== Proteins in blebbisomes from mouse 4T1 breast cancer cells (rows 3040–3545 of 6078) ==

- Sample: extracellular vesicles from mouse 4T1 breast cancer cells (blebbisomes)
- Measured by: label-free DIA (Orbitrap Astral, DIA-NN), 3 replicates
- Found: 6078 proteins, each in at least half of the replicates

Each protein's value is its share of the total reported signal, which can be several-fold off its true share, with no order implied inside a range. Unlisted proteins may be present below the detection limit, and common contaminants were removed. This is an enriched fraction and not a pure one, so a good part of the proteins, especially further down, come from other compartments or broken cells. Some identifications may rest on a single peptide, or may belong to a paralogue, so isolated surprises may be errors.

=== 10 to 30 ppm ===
Abcb6: usual location: cell membrane and mitochondrion; Abcc3: usual location: basolateral cell membrane and basal cell membrane; Abhd1: usual location: membrane; Abhd16a: usual location: membrane; Actl6a: usual location: nucleus; Acy1: usual location: cytoplasm; Ada: usual location: cell membrane and cell junction; Adck1: usual location: mitochondrion; Adcy7: usual location: membrane; Adgrg6: usual location: cell membrane; Agfg1: usual location: nucleus and cytoplasmic vesicle; Ak1: usual location: cytoplasm; Akt1: usual location: cytoplasm and nucleus; Aldh3a1: usual location: cytoplasm; Aldoc; Alg3: usual location: endoplasmic reticulum; Anapc4: usual location: nucleus; Ap3s1: usual location: Golgi and cytoplasmic vesicle membrane.
Apobec3: usual location: cytoplasm; Aqr: usual location: nucleus and nucleoplasm; Arg2: usual location: mitochondrion; Arhgap17: usual location: membrane and cytoplasm; Arhgap18: usual location: cytoplasm; Arhgap35: usual location: cytoplasm and cytoskeleton; Arhgef10l: usual location: cytoplasm; Arhgef12: usual location: cytoplasm and membrane; Armc8: usual location: nucleus and cytoplasm; Asap1: usual location: cytoplasm and membrane; Asap2: usual location: cytoplasm and Golgi; Asl; Atg12: usual location: cytoplasm and preautophagosomal structure membrane; Atg16l1: usual location: cytoplasm and preautophagosomal structure membrane; Atg3: usual location: cytoplasm; Atl2: usual location: endoplasmic reticulum; Atp2c2: usual location: Golgi and cell membrane; Atp5f1e: usual location: mitochondrion.
Atp6v1d: usual location: membrane and cytoplasmic vesicle; Atp7a: usual location: Golgi and cell membrane; Atp8a1: usual location: cytoplasmic vesicle and secretory vesicle; Atp9b: usual location: Golgi; Atpsckmt: usual location: mitochondrion; Atrn: usual location: cell membrane; B3galt6: usual location: Golgi; B4galnt3: usual location: Golgi; Babam2: usual location: cytoplasm and nucleus; Bag3: usual location: nucleus and cytoplasm; Bag5; Bckdk: usual location: mitochondrion; Bltp2: usual location: cell membrane and endoplasmic reticulum; Btf3l4; Ca13; Calb2: usual location: synapse and cell projection; Camk2g: usual location: sarcoplasmic reticulum membrane; Cand2: usual location: nucleus.
Cbl: usual location: cytoplasm and cell membrane; Ccz1: usual location: lysosome; Cd38: usual location: membrane; Cd40: usual location: cell membrane and secreted; Cdc27: usual location: nucleus and cytoplasm; Cdc42bpa: usual location: cytoplasm and cell projection; Cdca8: usual location: nucleus and nucleolus; Cdk17; Cdk5: usual location: nucleus and cytoplasm; Cdk6: usual location: cytoplasm and nucleus; Cdk9: usual location: nucleus and cytoplasm; Chd4: usual location: nucleus and cytoplasm; Chml: usual location: cytoplasm and cytosol; Chmp6: usual location: endomembrane system and endosome membrane; Chst14: usual location: Golgi; Ciapin1: usual location: cytoplasm and nucleus; Cip2a: usual location: cytoplasm and chromosome; Clasp2: usual location: cytoplasm and cytoskeleton.
Cldn12: usual location: cell junction and tight junction; Clip1: usual location: cytoplasm and cytoskeleton; Coa6: usual location: mitochondrion; Cobll1; Cog4: usual location: cytoplasm and cytosol; Col17a1: usual location: cell junction and hemidesmosome; Commd2: usual location: cytoplasm; Commd4: usual location: cytoplasm and nucleus; Commd7: usual location: cytoplasmic vesicle; Cope: usual location: cytoplasm and Golgi; Copg2: usual location: cytoplasm and cytosol; Cox11: usual location: mitochondrion; Cpb2: usual location: secreted; Cpne2: usual location: cytoplasm and nucleus; Creld2: usual location: endoplasmic reticulum; Crk: usual location: cytoplasm and cell membrane; Crls1: usual location: mitochondrion; Crtap: usual location: secreted and extracellular space.
Ctbp1: usual location: cytoplasm and nucleus; Ctdsp1: usual location: nucleus; Ctdspl: usual location: nucleus; Ctdspl2; Cul2: usual location: nucleus; D17h6s53e; Dagla: usual location: cell membrane and cell projection; Daglb: usual location: cell membrane; Dapk3: usual location: nucleus and pml body; Dcps: usual location: cytoplasm and nucleus; Dctn4: usual location: cytoplasm and cytoskeleton; Ddhd2: usual location: cytoplasm and cytosol; Ddx10: usual location: cytoplasm and nucleus; Ddx20: usual location: cytoplasm and nucleus; Ddx42: usual location: cytoplasm and nucleus; Depdc7; Dgat1: usual location: endoplasmic reticulum; Dhrs13: usual location: secreted.
Diablo: usual location: mitochondrion and cytoplasm; Dip2a: usual location: cell membrane and mitochondrion; Dis3: usual location: cytoplasm and nucleus; Dlg3; Dlgap4: usual location: membrane; Dmxl1; Dnajc25: usual location: membrane; Dnmt1: usual location: nucleus and cytoplasm; Dock1: usual location: cytoplasm and membrane; Dolk: usual location: endoplasmic reticulum; Dynlt1: usual location: Golgi and cytoplasm; Dysf: usual location: cell membrane and sarcolemma; Echdc1: usual location: cytoplasm and cytosol; Ecm1: usual location: secreted and extracellular space; Edem3: usual location: endoplasmic reticulum; Edf1: usual location: cytoplasm and nucleus; Eea1: usual location: cytoplasm and early endosome membrane; Eif2b4: usual location: cytoplasm and cytosol.
Eml2: usual location: cytoplasm and cytoskeleton; Enpp5: usual location: secreted and membrane; Eny2: usual location: nucleus and nucleoplasm; Eogt: usual location: endoplasmic reticulum; Epb41: usual location: nucleus and cytoplasm; Ephb3: usual location: cell membrane and cell projection; Eps15: usual location: cytoplasm and cell membrane; Eri1: usual location: cytoplasm and nucleus; Eri3; Ewsr1: usual location: nucleus and cytoplasm; Exoc7: usual location: cytoplasm and cytosol; Extl2: usual location: endoplasmic reticulum; F10: usual location: secreted; F2r: usual location: cell membrane; Faf1: usual location: nucleus; Fam50a: usual location: nucleus; Fam91a1: usual location: Golgi and cytoplasmic vesicle; Fbxo21.
Fbxw11: usual location: cytoplasm and nucleus; Fhip2a; Fhit: usual location: cytoplasm and nucleus; Fkrp: usual location: Golgi and secreted; Fnbp1l: usual location: cytoplasm and cytoskeleton; Fnta; Frk: usual location: cytoplasm and nucleus; Frmd8: usual location: cytoplasm and cytosol; Fyn: usual location: cytoplasm and nucleus; Gak: usual location: cytoplasm and perinuclear region; Galns: usual location: lysosome; Gclc; Gde1: usual location: cell membrane and cytoplasmic vesicle membrane; Gdpd5: usual location: endomembrane system and cytoplasm; Gemin5: usual location: nucleus and nucleoplasm; Gfod2: usual location: secreted and extracellular space; Ggh: usual location: secreted and extracellular space; Gjb4: usual location: cell membrane and cell junction.
Gla: usual location: lysosome; Glrx: usual location: cytoplasm; Glt8d1: usual location: membrane; Gmds; Gmppb: usual location: cytoplasm; Gng2: usual location: cell membrane; Gnpda1: usual location: cytoplasm; Golim4: usual location: Golgi and endosome membrane; Golph3: usual location: Golgi and mitochondrion; Gpat4: usual location: endoplasmic reticulum; Gphn: usual location: postsynaptic cell membrane and cell membrane; Gpn3; Gpr39: usual location: cell membrane; Gpx1: usual location: cytoplasm and mitochondrion; Gstz1: usual location: cytoplasm; Gtf2i: usual location: cytoplasm and nucleus; Gtpbp8; Hax1: usual location: mitochondrion and endoplasmic reticulum.
Hdhd2; Heatr3; Hexa: usual location: lysosome; Hgh1; Hip1r: usual location: cytoplasm and perinuclear region; Hmgb3: usual location: nucleus and chromosome; Hook3: usual location: cytoplasm and cytoskeleton; Hyi; Icam1: usual location: membrane; Ifi202: usual location: cytoplasm and nucleus; Ifrd1; Igf2bp1: usual location: nucleus and cytoplasm; Ikbkb: usual location: cytoplasm and nucleus; Ilk: usual location: cell junction and focal adhesion; Inf2: usual location: cytoplasm and perinuclear region; Isoc1; Itga8: usual location: membrane and cell membrane; Itgb2: usual location: cell membrane and membrane raft.
Itprip: usual location: cell membrane and nucleus; Jtb: usual location: membrane and mitochondrion; Kdelr3: usual location: endoplasmic reticulum and Golgi; Kiaa1549: usual location: membrane and cell projection; Kif11: usual location: cytoplasm and cytoskeleton; Kif20a: usual location: Golgi and cytoplasm; Kif2c: usual location: cytoplasm and cytoskeleton; Kif3a: usual location: cytoplasm and cytoskeleton; Klhl9; Larp4b: usual location: cytoplasm and cytosol; Las1l: usual location: nucleus and nucleolus; Lats1: usual location: cytoplasm and cytoskeleton; Lgals8: usual location: cytoplasmic vesicle and cytoplasm; Lgalsl; Limd1: usual location: cytoplasm and nucleus; Loxl4: usual location: secreted and extracellular space; Lpp: usual location: nucleus and cytoplasm; Lrp10: usual location: membrane and coated pit.
Ltbp1: usual location: secreted and extracellular space; Ltbp3: usual location: secreted and extracellular space; Ltbp4: usual location: secreted and extracellular space; Luzp1: usual location: cytoplasm and cytoskeleton; Magi1: usual location: cytoplasm and cell membrane; Man1a1: usual location: Golgi; Manba: usual location: lysosome; Map2k1: usual location: cytoplasm and cytoskeleton; Map2k4: usual location: cytoplasm and nucleus; Mat2b; Meltf: usual location: cell membrane; Mettl17: usual location: mitochondrion; Mfsd5: usual location: cell membrane; Mfsd8: usual location: endosome membrane and lysosome; Mgme1: usual location: mitochondrion; Mgrn1: usual location: early endosome and cytoplasm; Micall1: usual location: recycling endosome membrane and late endosome membrane; Micall2: usual location: cell membrane and cell junction.
Mindy1; Mindy3: usual location: nucleus; Mitd1: usual location: late endosome membrane and midbody; Mix23; Mmaa: usual location: mitochondrion and cytoplasm; Mob2: usual location: nucleus and cytoplasm; Mon2: usual location: early endosome membrane; Mpzl3: usual location: membrane; Mrpl34: usual location: mitochondrion; Mrpl52: usual location: mitochondrion; Mrto4: usual location: nucleus and nucleolus; Msto1: usual location: mitochondrion and cytoplasm; Mta2: usual location: nucleus; Mtatp6: usual location: mitochondrion; Mterf4: usual location: mitochondrion; Mthfd2l: usual location: mitochondrion; Mtmr10; Mtrex: usual location: nucleus and nucleoplasm.
Naa10: usual location: cytoplasm and nucleus; Naa35: usual location: cytoplasm; Nae1: usual location: cell membrane; Ndst1: usual location: Golgi; Necap1: usual location: cytoplasmic vesicle and clathrin-coated vesicle membrane; Nelfcd: usual location: nucleus; Nf2: usual location: cell membrane and cell projection; Ngrn: usual location: nucleus and secreted; Nhlrc2: usual location: cytoplasm and cytosol; Nhp2: usual location: nucleus and nucleolus; Nhsl3; Niban1: usual location: cytoplasm and membrane; Nit1: usual location: mitochondrion and cytoplasm; Nme4: usual location: mitochondrion; Nmi: usual location: cytoplasm and nucleus; Nob1: usual location: nucleus; Notch1: usual location: cell membrane and late endosome membrane; Notch2: usual location: cell membrane and nucleus.
Npepl1; Npr3: usual location: cell membrane; Nqo2: usual location: cytoplasm; Nubp2: usual location: nucleus and cytoplasm; Nubpl: usual location: mitochondrion; Nudcd2: usual location: chromosome and centromere; Nudcd3; Nudt2; Nudt4: usual location: cytoplasm; Numb: usual location: cell membrane and endosome membrane; Nup107: usual location: nucleus and nuclear pore complex; Nup133: usual location: nucleus and nuclear pore complex; Nup160: usual location: nucleus and nuclear pore complex; Nup37: usual location: chromosome and centromere; Nup54: usual location: nucleus and nuclear pore complex; Oaf; Ogfod3: usual location: membrane; Os9: usual location: endoplasmic reticulum.
Oxsm: usual location: mitochondrion; P3h1: usual location: endoplasmic reticulum and secreted; P4ha2: usual location: endoplasmic reticulum; Pak4: usual location: cytoplasm; Pals1: usual location: Golgi and cell membrane; Paox: usual location: peroxisome and cytoplasm; Papss1; Pcmtd1: usual location: cytoplasm and membrane; Pdcl: usual location: cell projection and cilium; Pef1: usual location: cytoplasm and endoplasmic reticulum; Pex10: usual location: peroxisome; Pex5: usual location: cytoplasm and cytosol; Pfkm: usual location: cytoplasm and cell projection; Pgm3; Pgpep1: usual location: cytoplasm; Phip: usual location: nucleus; Phospho1: usual location: extracellular vesicle; Pigb: usual location: endoplasmic reticulum.
Pigx: usual location: endoplasmic reticulum; Pikfyve: usual location: endosome membrane and early endosome membrane; Pin4: usual location: nucleus and nucleolus; Pip4k2c: usual location: endoplasmic reticulum and cytoplasm; Pip5k1c: usual location: cell membrane and endomembrane system; Plekha7: usual location: cell junction and adherens junction; Plxnb1: usual location: cell membrane; Pmm2: usual location: cytoplasm; Pnkd: usual location: cell membrane and mitochondrion; Polg: usual location: mitochondrion; Postn: usual location: Golgi and secreted; Ppp1r13l: usual location: cytoplasm and nucleus; Ppp4r1; Ppp5c: usual location: nucleus and cytoplasm; Prepl: usual location: cytoplasm and cytosol; Prkca: usual location: cytoplasm and cell membrane; Prnd: usual location: cell membrane; Prnp: usual location: cell membrane and Golgi.
Prpf38b: usual location: nucleus; Prss8: usual location: cell membrane and secreted; Psenen: usual location: endoplasmic reticulum and Golgi; Psmb8: usual location: cytoplasm and nucleus; Psmg1: usual location: cytoplasm and endoplasmic reticulum; Ptpn12: usual location: cytoplasm and cell junction; Ptpn21: usual location: cytoplasm and cytoskeleton; Ptpre: usual location: cell membrane and cytoplasm; Ptprf: usual location: membrane; Ptprs: usual location: cell membrane and cell projection; Pum2: usual location: cytoplasm and cytoplasmic granule; Pygl: usual location: cytoplasm and cytosol; Pyroxd2: usual location: mitochondrion; UPF0729 protein C18orf32 homolog (Q91WE4): usual location: endoplasmic reticulum and lipid droplet; Bombesin receptor-activated protein C6orf89 homolog (Q99KU6): usual location: Golgi and cytoplasm; Qsox2: usual location: membrane; Rab25: usual location: cell membrane and cell projection; Rab27b: usual location: membrane and late endosome.
Rab3d: usual location: cell membrane; Rab3gap1: usual location: cytoplasm and endoplasmic reticulum; Rab3gap2: usual location: cytoplasm and endoplasmic reticulum; Rab5if: usual location: endoplasmic reticulum and mitochondrion; Rabepk: usual location: cytoplasm and endosome membrane; Rabgap1: usual location: cytoplasm and cytosol; Rabl3; Rad21: usual location: nucleus and chromosome; Rad50: usual location: nucleus and chromosome; Ranbp9: usual location: cytoplasm and cell membrane; Rbfa: usual location: mitochondrion; Rbms1: usual location: nucleus; Rcor1: usual location: nucleus; Rela: usual location: nucleus and cytoplasm; Retreg1: usual location: Golgi and endoplasmic reticulum; Rhbdf1: usual location: endoplasmic reticulum and Golgi; Rhod: usual location: cell membrane and early endosome; Rigi: usual location: cytoplasm and cell projection.
Rin1: usual location: cytoplasm and membrane; Rock1: usual location: cytoplasm and cytoskeleton; Rpa1: usual location: nucleus and pml body; Rpl19: usual location: cytoplasm; Rptor: usual location: cytoplasm and lysosome; Rpusd3: usual location: mitochondrion; Rsl1d1: usual location: nucleus and nucleolus; RtcA: usual location: nucleus and nucleoplasm; S100a14: usual location: cytoplasm; Sae1: usual location: nucleus; Sbf1: usual location: cytoplasm and perinuclear region; Scamp1: usual location: Golgi and recycling endosome membrane; Scap: usual location: endoplasmic reticulum and Golgi; Scarf2: usual location: membrane; Scfd1: usual location: cytoplasm and endoplasmic reticulum; Scyl1: usual location: cytoplasm and cytoskeleton; Sdcbp2: usual location: cytoplasm and nucleus; Selenok: usual location: endoplasmic reticulum and cell membrane.
Sema4c: usual location: postsynaptic density membrane and cytoplasmic vesicle; Sepsecs: usual location: cytoplasm; Serpinb1b: usual location: cytoplasm; Serpinb5: usual location: secreted and extracellular space; Sestd1; Sft2d2: usual location: membrane; Sh3bgrl2: usual location: nucleus; Sh3glb2: usual location: cytoplasm; Sh3kbp1: usual location: cytoplasm and cytoskeleton; Sh3pxd2a: usual location: cytoplasm and cell projection; Shmt1: usual location: cytoplasm; Sipa1l3: usual location: apical cell membrane; Sirt3: usual location: mitochondrion and cytoplasm; Skic3: usual location: cytoplasm and nucleus; Slc16a13: usual location: Golgi and cell membrane; Slc20a2: usual location: cell membrane and apical cell membrane; Slc25a15: usual location: mitochondrion; Slc25a19: usual location: mitochondrion.
Slc25a26: usual location: mitochondrion; Slc25a42: usual location: mitochondrion; Slc25a46: usual location: mitochondrion; Slc39a10: usual location: cell membrane and apical cell membrane; Slc39a7: usual location: endoplasmic reticulum and Golgi; Slc46a1: usual location: cell membrane and apical cell membrane; Slc66a3: usual location: membrane; Smad1: usual location: cytoplasm and nucleus; Smap1: usual location: cell membrane; Smap2: usual location: cytoplasm; Smc3: usual location: nucleus and chromosome; Smpd4: usual location: endoplasmic reticulum and Golgi; Smyd5: usual location: cytoplasm; Snap29: usual location: cytoplasm and Golgi; Snx17: usual location: cytoplasm and early endosome; Snx27: usual location: early endosome membrane and cytoplasm; Sorbs1: usual location: cell junction and adherens junction; Sorl1: usual location: Golgi and endosome membrane.
Spc25: usual location: nucleus and chromosome; Srp14: usual location: cytoplasm; Srsf6: usual location: nucleus; Ssb: usual location: nucleus; Sspn: usual location: cell membrane and sarcolemma; St3gal2: usual location: Golgi and secreted; Stam2: usual location: cytoplasm and early endosome membrane; Stambpl1; Stard7: usual location: mitochondrion; Stat1: usual location: cytoplasm and nucleus; Stx3: usual location: membrane and photoreceptor inner segment; Stx5: usual location: endoplasmic reticulum and Golgi; Stx6: usual location: Golgi and recycling endosome membrane; Supt6h: usual location: nucleus; Sympk: usual location: cytoplasm and cytoskeleton; Syne1: usual location: nucleus and cytoplasm; Tatdn1: usual location: nucleus; Tbc1d17: usual location: cytoplasmic vesicle and autophagosome.
Tbc1d2: usual location: cytoplasm and cytoplasmic vesicle; Tbc1d5: usual location: endosome membrane and cytoplasmic vesicle; Tbc1d9b: usual location: membrane; Tcea1: usual location: nucleus; Tgfbr1: usual location: cell membrane and cell junction; Tgfbr2: usual location: cell membrane and membrane raft; Thoc2: usual location: nucleus and cytoplasm; Timp1: usual location: secreted; Timp2: usual location: secreted; Tk1: usual location: cytoplasm; Tlcd1: usual location: cell membrane; Tlr2: usual location: cell membrane and cytoplasmic vesicle; Tlr3: usual location: endoplasmic reticulum and endosome membrane; Tm7sf3: usual location: cell membrane; Tmem185b: usual location: membrane; Tmem186: usual location: mitochondrion; Tmem222: usual location: membrane and cell projection; Tmem248: usual location: membrane.
Tmem254: usual location: membrane; Tmem259: usual location: endoplasmic reticulum; Tmem50a: usual location: membrane; Tmem87b: usual location: Golgi; Tmem94: usual location: endoplasmic reticulum; Tmem9b: usual location: lysosome and early endosome membrane; Tnfsf9: usual location: membrane; Top2b: usual location: nucleus and nucleolus; Tpr: usual location: nucleus and nuclear pore complex; Tprg1l: usual location: cytoplasmic vesicle and secretory vesicle; Trappc1: usual location: Golgi and endoplasmic reticulum; Trio: usual location: cytoplasm and cell projection; Triobp: usual location: nucleus and cytoplasm; Tsnax: usual location: cytoplasm and perinuclear region; Ttc19: usual location: mitochondrion; Ttc27; U2surp: usual location: nucleus; Uba3.
Ubac2: usual location: endoplasmic reticulum; Ubap2l: usual location: nucleus and chromosome; Ublcp1: usual location: nucleus; Ubqln2: usual location: cytoplasm and nucleus; Ubxn1: usual location: cytoplasm; Ufl1: usual location: endoplasmic reticulum and cytoplasm; Ugcg: usual location: Golgi; Unc13d: usual location: cytoplasm and membrane; Unc45a: usual location: cytoplasm and perinuclear region; Uqcc3: usual location: mitochondrion; Usp43; Vezt: usual location: cell membrane and cell projection; Vmp1: usual location: endoplasmic reticulum and cell membrane; Vps13a: usual location: mitochondrion and endoplasmic reticulum; Vps33a: usual location: cytoplasmic vesicle and late endosome membrane; Vps45: usual location: Golgi and endosome membrane; Vps51: usual location: Golgi and recycling endosome; Vps9d1.
Vrk1: usual location: nucleus and cytoplasm; Vta1: usual location: cytoplasm and endosome membrane; Washc1: usual location: early endosome membrane and recycling endosome membrane; Wdhd1: usual location: nucleus and nucleoplasm; Wdr11: usual location: cytoplasm and cytoskeleton; Wdr43: usual location: nucleus and nucleolus; Wdr45: usual location: preautophagosomal structure and cytoplasm; Xpo4: usual location: cytoplasm and nucleus; Xrcc1: usual location: nucleus and chromosome; Xrcc5: usual location: nucleus and nucleolus; Xrcc6: usual location: nucleus and chromosome; Xxylt1: usual location: endoplasmic reticulum; Yif1a: usual location: endoplasmic reticulum and Golgi; Yipf1: usual location: Golgi and late endosome membrane; Zc3h10: usual location: nucleus; Zdhhc13: usual location: Golgi and cytoplasmic vesicle membrane; Zdhhc6: usual location: endoplasmic reticulum; Zdhhc9: usual location: endoplasmic reticulum and Golgi.
Znf207: usual location: nucleus and chromosome; Zw10: usual location: cytoplasm and endoplasmic reticulum.